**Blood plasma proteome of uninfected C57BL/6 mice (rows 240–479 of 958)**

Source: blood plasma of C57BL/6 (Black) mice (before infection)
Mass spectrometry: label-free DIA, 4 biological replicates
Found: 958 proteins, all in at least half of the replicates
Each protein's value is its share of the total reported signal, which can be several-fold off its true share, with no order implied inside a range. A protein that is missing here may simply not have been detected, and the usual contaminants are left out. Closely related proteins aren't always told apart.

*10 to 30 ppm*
gene_name	accession	description
Actn4	P57780	Alpha-actinin-4
Albfm1	F8VQ07	Albumin superfamily member 1
Aldh8a1	Q8BH00	2-aminomuconic semialdehyde dehydrogenase
Amy2a5	P00688	Pancreatic alpha-amylase 2a5
Arpc4	P59999	Actin-related protein 2/3 complex subunit 4
Arpc5	Q9CPW4	Actin-related protein 2/3 complex subunit 5
Atp5f1a	Q03265	ATP synthase F(1) complex subunit alpha, mitochondrial
Bpgm	P15327	Bisphosphoglycerate mutase
C2	P21180	Complement C2
C6	E9Q6D8	Complement component C6
Ca1	P13634	Carbonic anhydrase 1
Calr	P14211	Calreticulin
Cat	P24270	Catalase
Cd44	P15379	CD44 antigen
Cdh5	P55284	Cadherin-5
Ces2e	Q8BK48	Pyrethroid hydrolase Ces2e
Cfhr1	Q61406	Complement factor H-related 1
Cfl1	P18760	Cofilin-1
Clec11a	O88200	C-type lectin domain family 11 member A
Col1a2	Q01149	Collagen alpha-2(I) chain
Cst3	P21460	Cystatin-C
Dpep2	Q8C255	Dipeptidase 2
Eno1	P17182	Alpha-enolase
F11	Q91Y47	Coagulation factor XI
F9	P16294	Coagulation factor IX
Fabp5	Q05816	Fatty acid-binding protein 5
Fap	P97321	Prolyl endopeptidase FAP
Fcgbp	E9Q0B5	Fc fragment of IgG-binding protein
Fermt3	Q8K1B8	Fermitin family homolog 3
Flna	Q8BTM8	Filamin-A
Flt4	P35917	Vascular endothelial growth factor receptor 3
Gda	Q9R111	Guanine deaminase
Ggh	Q9Z0L8	Gamma-glutamyl hydrolase
H2-L	P01897	H-2 class I histocompatibility antigen, L-D alpha chain
H2-Q4	Q8HWB2	Histocompatibility 2, Q region locus 4
Hp	Q61646	Haptoglobin
Hspa5	P20029	Endoplasmic reticulum chaperone BiP
Icam1	P13597	Intercellular adhesion molecule 1
Igfbp3	P47878	Insulin-like growth factor-binding protein 3
Ighv1-5	A0A075B5T5	Immunoglobulin heavy variable V1-5
Ighv1-69	A0A075B5X7	Immunoglobulin heavy variable 1-69
Ighv1-78	A0A075B674	Immunoglobulin heavy variable 1-78
Ighv1-81	A0A075B5Y4	Immunoglobulin heavy variable 1-81
Ighv11-1	A0A075B5R6	Immunoglobulin heavy variable 11-1
Ighv5-15	A0A075B5Q9	Immunoglobulin heavy variable 5-15
Ighv5-16	A0A075B5R0	Immunoglobulin heavy variable 5-16
Ighv5-4	A0A075B5P9	Immunoglobulin heavy variable 5-4
Ighv8-8	A0A0A6YXQ0	Immunoglobulin heavy variable 8-8
Ighv9-1	A0A075B5S1	Immunoglobulin heavy variable 9-1
Igkv10-94	A0A075B5L1	Immunoglobulin kappa variable 10-94
Igkv13-84	A0A140T8N3	Immunoglobulin kappa chain variable 13-84
Igkv16-104	A0A0B4J1I1	Immunoglobulin kappa variable 16-104
Igkv4-57-1	A0A075B5M4	Immunoglobulin kappa variable 4-57-1
Igkv4-72	A0A0B4J1I4	Immunoglobulin kappa chain variable 4-72
Iglc2	P01844	Ig lambda-2 chain C region
Itgb1	P09055	Integrin beta-1
Itgb3	O54890	Integrin beta-3
Lamp2	P17047	Lysosome-associated membrane glycoprotein 2
Lap3	Q9CPY7	Cytosol aminopeptidase
Lcp1	Q61233	Plastin-2
Lipc	P27656	Hepatic triacylglycerol lipase
Lyve1	Q8BHC0	Lymphatic vessel endothelial hyaluronic acid receptor 1
Lyz2	P08905	Lysozyme C-2
Man1a1	P45700	Mannosyl-oligosaccharide 1,2-alpha-mannosidase IA
Man2b1	O09159	Lysosomal alpha-mannosidase
Mdh1	P14152	Malate dehydrogenase, cytoplasmic
Myl12b	Q3THE2	Myosin regulatory light chain 12B
Ncam1	P13595	Neural cell adhesion molecule 1
Nme2	Q01768	Nucleoside diphosphate kinase B
Olfm1	O88998	Noelin
P01629	P01629	Ig kappa chain V-II region 2S1.3
P01665	P01665	Ig kappa chain V-III region PC 7043
Pcbp2	Q61990	Poly(rC)-binding protein 2
Pcyox1	Q9CQF9	Prenylcysteine oxidase 1
Pepd	Q11136	Xaa-Pro dipeptidase
Pigr	O70570	Polymeric immunoglobulin receptor
Pla2g7	Q60963	Platelet-activating factor acetylhydrolase
Pls3	Q99K51	Plastin-3
Pnp	P23492	Purine nucleoside phosphorylase
Ppic	P30412	Peptidyl-prolyl cis-trans isomerase C
Prdx1	P35700	Peroxiredoxin-1
Proz	Q9CQW3	Vitamin K-dependent protein Z
Psap	Q61207	Prosaposin
Psma3	O70435	Proteasome subunit alpha type-3
Psma4	Q9R1P0	Proteasome subunit alpha type-4
Psma5	Q9Z2U1	Proteasome subunit alpha type-5
Psma6	Q9QUM9	Proteasome subunit alpha type-6
Psma7	Q9Z2U0	Proteasome subunit alpha type-7
Psmb3	Q9R1P1	Proteasome subunit beta type-3
Psmb4	P99026	Proteasome subunit beta type-4
Psmb6	Q60692	Proteasome subunit beta type-6
Rac2	Q05144	Ras-related C3 botulinum toxin substrate 2
Ran	P62827	GTP-binding nuclear protein Ran
Rdx	P26043	Radixin
Rnase4	Q9JJH1	Ribonuclease 4
S100a9	P31725	Protein S100-A9
Serpina1e	Q00898	Alpha-1-antitrypsin 1-5
Serpina7	P61939	Thyroxine-binding globulin
Slc4a1	P04919	Band 3 anion transport protein
Sod3	O09164	Extracellular superoxide dismutase [Cu-Zn]
Sparcl1	P70663	SPARC-like protein 1
Tgfbi	P82198	Transforming growth factor-beta-induced protein ig-h3
Thbs4	Q9Z1T2	Thrombospondin-4
Tpm1	P58771	Tropomyosin alpha-1 chain
Tpm3	P21107	Tropomyosin alpha-3 chain
Tubb4b	P68372	Tubulin beta-4B chain
Txn	P10639	Thioredoxin
Txnl1	Q8CDN6	Thioredoxin-like protein 1
Ubb/Ubc/Rps27a/…	P0CG49	Polyubiquitin-B
Vcam1	P29533	Vascular cell adhesion protein 1
Vcp	Q01853	Transitional endoplasmic reticulum ATPase
Wdr1	O88342	WD repeat-containing protein 1
Xdh	Q00519	Xanthine dehydrogenase/oxidase
Zmym2	Q9CU65	Zinc finger MYM-type protein 2

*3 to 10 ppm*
gene_name	accession	description
Abracl	Q4KML4	Costars family protein ABRACL
Acp1	Q9D358	Low molecular weight phosphotyrosine protein phosphatase
Actn1	Q7TPR4	Alpha-actinin-1
Adh1	P00329	Alcohol dehydrogenase 1
Adh5	P28474	Alcohol dehydrogenase class-3
Ahcy	P50247	Adenosylhomocysteinase
Aldh1a1	P24549	Aldehyde dehydrogenase 1A1
Aldoa	P05064	Fructose-bisphosphate aldolase A
Aldob	Q91Y97	Fructose-bisphosphate aldolase B
Anpep	P97449	Aminopeptidase N
Anxa5	P48036	Annexin A5
Apon	G3X9D6	Apolipoprotein N
Aqp1	Q02013	Aquaporin-1
Arhgdia	Q99PT1	Rho GDP-dissociation inhibitor 1
Arhgdib	Q61599	Rho GDP-dissociation inhibitor 2
Atic	Q9CWJ9	Bifunctional purine biosynthesis protein ATIC
Atox1	O08997	Copper transport protein ATOX1
Atp5f1b	P56480	ATP synthase F(1) complex catalytic subunit beta, mitochondrial
B4galt1	P15535	Beta-1,4-galactosyltransferase 1
C1qc	Q02105	Complement C1q subcomponent subunit C
Cap1	P40124	Adenylyl cyclase-associated protein 1
Cd93	O89103	Complement component C1q receptor
Cdh1	P09803	Cadherin-1
Cela1	Q91X79	Chymotrypsin-like elastase family member 1
Cela2a	P05208	Chymotrypsin-like elastase family member 2A
Ckb	Q04447	Creatine kinase B-type
Clic1	Q9Z1Q5	Chloride intracellular channel protein 1
Col3a1	P08121	Collagen alpha-1(III) chain
Colec10	Q8CF98	Collectin-10
Coro1a	O89053	Coronin-1A
Cst6	Q9D1B1	Cystatin E/M
Ctbs	Q8R242	Di-N-acetylchitobiase
Ctss	O70370	Cathepsin S
Ctsz	Q9WUU7	Cathepsin Z
Dhrs11	Q3U0B3	Dehydrogenase/reductase SDR family member 11
Dpp4	P28843	Dipeptidyl peptidase 4
Dsp	E9Q557	Desmoplakin
Dstn	Q9R0P5	Destrin
Eef1a1	P10126	Elongation factor 1-alpha 1
Eef2	P58252	Elongation factor 2
Eif4a1	P60843	Eukaryotic initiation factor 4A-I
Erap1	Q9EQH2	Endoplasmic reticulum aminopeptidase 1
Esd	Q9R0P3	S-formylglutathione hydrolase
F7	P70375	Coagulation factor VII
Fbln5	Q9WVH9	Fibulin-5
Fuca1	Q99LJ1	Tissue alpha-L-fucosidase
Gdi2	Q61598	Rab GDP dissociation inhibitor beta
Glo1	Q9CPU0	Lactoylglutathione lyase
Gpi	P06745	Glucose-6-phosphate isomerase
Gsr	P47791	Glutathione reductase, mitochondrial
Gsto1	O09131	Glutathione S-transferase omega-1
Gstp1	P19157	Glutathione S-transferase P 1
H1-2/H1-3	P15864	Histone H1.2
H2bc7/H2bc14/H2bc3/…	P10853	Histone H2B type 1-F/J/L
H6pd	Q8CFX1	GDH/6PGL endoplasmic bifunctional protein
Hsp90ab1	P11499	Heat shock protein HSP 90-beta
Hsp90b1	P08113	Endoplasmin
Hspa4	Q61316	Heat shock 70 kDa protein 4
Hspa8	P63017	Heat shock cognate 71 kDa protein
Hspb1	P14602	Heat shock protein beta-1
Icam2	P35330	Intercellular adhesion molecule 2
Icoslg	Q9JHJ8	ICOS ligand
Idh2	P54071	Isocitrate dehydrogenase [NADP], mitochondrial
Igfbp4	P47879	Insulin-like growth factor-binding protein 4
Ighv1-11	A0A0A6YWI9	Immunoglobulin heavy variable V1-11
Ighv13-2	A0A087WPN7	Immunoglobulin heavy variable 13-2
Ighv8-5	A0A0A6YY60	Immunoglobulin heavy variable V8-5
Igkv14-130	A0A075B5J7	Immunoglobulin kappa variable 14-130
Igkv4-57	A0A0A6YYE7	Immunoglobulin kappa variable 4-57
Il18bp	Q9Z0M9	Interleukin-18-binding protein
Il1r2	P27931	Interleukin-1 receptor type 2
Ilk	O55222	Scaffold protein ILK
Islr	Q6GU68	Immunoglobulin superfamily containing leucine-rich repeat protein
Ldhb	P16125	L-lactate dehydrogenase B chain
Lims1	Q99JW4	LIM and senescent cell antigen-like-containing domain protein 1
Loxl1	P97873	Lysyl oxidase homolog 1
Lrp1	Q91ZX7	Prolow-density lipoprotein receptor-related protein 1
Ltf	P08071	Lactotransferrin
Mfap4	Q9D1H9	Microfibril-associated glycoprotein 4
Mif	P34884	Macrophage migration inhibitory factor
Minpp1	Q9Z2L6	Multiple inositol polyphosphate phosphatase 1
Mmp2	P33434	72 kDa type IV collagenase
Msn	P26041	Moesin
Myl3	P09542	Myosin light chain 3
Niban2	Q8R1F1	Protein Niban 2
P4hb	P09103	Protein disulfide-isomerase
Pdia3	P27773	Protein disulfide-isomerase A3
Pgk1	P09411	Phosphoglycerate kinase 1
Plek	Q9JHK5	Pleckstrin
Plxdc2	Q9DC11	Plexin domain-containing protein 2
Pnp2	Q9D8C9	Purine nucleoside phosphorylase
Prdx5	P99029	Peroxiredoxin-5, mitochondrial
Psma2	P49722	Proteasome subunit alpha type-2
Psmb1	O09061	Proteasome subunit beta type-1
Psmb10	O35955	Proteasome subunit beta type-10
Psmb5	O55234	Proteasome subunit beta type-5
Psmb7	P70195	Proteasome subunit beta type-7
Psmb8	P28063	Proteasome subunit beta type-8
Psme1	P97371	Proteasome activator complex subunit 1
Ptprg	Q05909	Receptor-type tyrosine-protein phosphatase gamma
Rab11b	P46638	Ras-related protein Rab-11B
Rab1b	Q9D1G1	Ras-related protein Rab-1B
Reg3g	O09049	Regenerating islet-derived protein 3-gamma
Scgb1a1	Q06318	Uteroglobin
Selenbp1	P17563	Methanethiol oxidase
Serpinb1a	Q9D154	Leukocyte elastase inhibitor A
Sh3bgrl	Q9JJU8	Adapter Sh3bgrl
Slc25a4	P48962	ADP/ATP translocase 1
Slc3a2	P10852	Amino acid transporter heavy chain SLC3A2
Spink1	P09036	Serine protease inhibitor Kazal-type 1
Sri	Q6P069	Sorcin
Stom	P54116	Stomatin
Tagln2	Q9WVA4	Transgelin-2
Tkt	P40142	Transketolase
Tnc	Q80YX1	Tenascin
Tpt1	P63028	Translationally-controlled tumor protein
Treml1	Q8K558	Trem-like transcript 1 protein
Tuba1a	P68369	Tubulin alpha-1A chain
Tuba8	Q9JJZ2	Tubulin alpha-8 chain
Tubb1	A2AQ07	Tubulin beta-1 chain
Tubb5	P99024	Tubulin beta-5 chain
Ube2n	P61089	Ubiquitin-conjugating enzyme E2 N
Umod	Q91X17	Uromodulin
Vasn	Q9CZT5	Vasorin
Ywhae	P62259	14-3-3 protein epsilon
Ywhah	P68510	14-3-3 protein eta